## OPT2 Oligopeptide transporter 2, Saccharomyces cerevisiae

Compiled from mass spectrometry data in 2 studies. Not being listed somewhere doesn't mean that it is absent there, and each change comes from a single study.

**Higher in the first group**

nitrogen limitation (C/N 30) vs carbon limitation — Saccharomyces cerevisiae chemostat cultures at dilution rate 0.2 per hour — 15-fold (n=2)
nitrogen limitation (C/N 50) vs carbon limitation — Saccharomyces cerevisiae chemostat cultures at dilution rate 0.2 per hour — 17-fold (n=2)
nitrogen limitation (C/N 115) vs carbon limitation — Saccharomyces cerevisiae chemostat cultures at dilution rate 0.2 per hour — 9.2-fold (n=2)

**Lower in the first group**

atg13 pho81 double deletion vs wild type, both under nitrogen starvation — Saccharomyces cerevisiae W303-derived yeast cells — quantified only in WT N-starved (n=3)